Serum metabolites of mice carrying orthotopic pancreatic tumors after radiation therapy (positive ion mode)

Mice were implanted in the pancreas with PK5L1940 cells, a KPC-derived pancreatic ductal adenocarcinoma line, and seven days later received one 8 Gy dose of radiation. They were not given the PD-1-targeted IL-2 variant or anti-CD25 treatments examined elsewhere in the study. Serum from cardiac-puncture blood at sacrifice was extracted with a cold methanol, acetonitrile and water mixture and profiled in positive ion mode.

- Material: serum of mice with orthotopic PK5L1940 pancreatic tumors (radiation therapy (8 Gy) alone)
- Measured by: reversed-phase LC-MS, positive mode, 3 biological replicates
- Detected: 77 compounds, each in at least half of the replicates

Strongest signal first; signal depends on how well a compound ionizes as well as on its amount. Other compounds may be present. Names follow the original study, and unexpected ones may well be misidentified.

| metabolite | found in |
| --- | --- |
| CAR 2:0 | 3/3 |
| Leucine | 3/3 |
| Carnitine | 3/3 |
| Choline | 3/3 |
| Proline | 3/3 |
| Alanine | 3/3 |
| Lysine | 3/3 |
| Phenylalanine | 3/3 |
| Methionine | 3/3 |
| Tyrosine | 3/3 |
| Arginine | 3/3 |
| CAR 3:0 | 3/3 |
| CAR 4:0 | 3/3 |
| Acetylcholine | 3/3 |
| Ornithine | 3/3 |
| CAR 5:0 | 3/3 |
| Citrulline | 3/3 |
| Pantothenic acid | 3/3 |
| Creatinine | 3/3 |
| Allantoic acid | 3/3 |
| Picolinic acid | 3/3 |
| Anthranilic acid | 3/3 |
| CAR 18:1 | 3/3 |
| CAR 6:0 | 3/3 |
| CAR 16:0 | 3/3 |
| Indole-3-acetaldehyde | 3/3 |
| CAR 14:1 | 3/3 |
| Serine | 3/3 |
| CAR 12:1 | 3/3 |
| Nicotinamide | 3/3 |
| Pyridoxamine 5'-phosphate | 3/3 |
| Indole | 3/3 |
| N-Methylethanolamine phosphate | 3/3 |
| CAR 18:0 | 3/3 |
| 5-Hydroxyisouric acid | 3/3 |
| 5,6-Dihydrouracil | 3/3 |
| CAR 14:0 | 3/3 |
| CAR 10:1 | 3/3 |
| CAR 16:1 | 3/3 |
| CAR 20:4 | 3/3 |
| gamma-Glutamylalanine | 3/3 |
| Dopamine | 3/3 |
| Kynurenine | 3/3 |
| Uracil | 3/3 |
| 4-Pyridoxic acid | 3/3 |
| Guanine | 3/3 |
| Phosphocreatine | 3/3 |
| CAR 8:0 | 3/3 |
| Serotonin | 3/3 |
| CAR 10:0 | 3/3 |
| CAR 12:0 | 3/3 |
| Cytosine | 3/3 |
| CAR 8:1 | 3/3 |
| Spermidine | 3/3 |
| Xanthine | 3/3 |
| Pyridoxal | 3/3 |
| Bilirubin | 3/3 |
| Thymine | 3/3 |
| Putrescine | 3/3 |
| CAR 5:0;OH | 3/3 |
| N-Acetylornithine | 3/3 |
| CAR 4:0;OH | 3/3 |
| Pantetheine | 3/3 |
| Indole-3-acetic acid | 3/3 |
| 6-Hydroxykynurenic acid | 3/3 |
| 3-Methyldioxyindole | 3/3 |
| Sphingosine | 3/3 |
| CAR 18:2;OH | 3/3 |
| Glutathione | 3/3 |
| dAMP | 2/3 |
| 2-Oxoarginine | 3/3 |
| Biliverdin | 3/3 |
| S1P | 3/3 |
| N-Acetylcitrulline | 3/3 |
| Hypoxanthine | 3/3 |
| N-Formylkynurenine | 3/3 |
| Adenosine | 3/3 |

Acetylcarnitine (CAR 2:0) ranks first, followed by leucine, free carnitine and choline. Acylcarnitines spanning short to long chains appear throughout the list, as expected for circulating intermediates of fatty acid oxidation. Detection strength differs between compounds, so positions in the list do not translate directly into concentrations.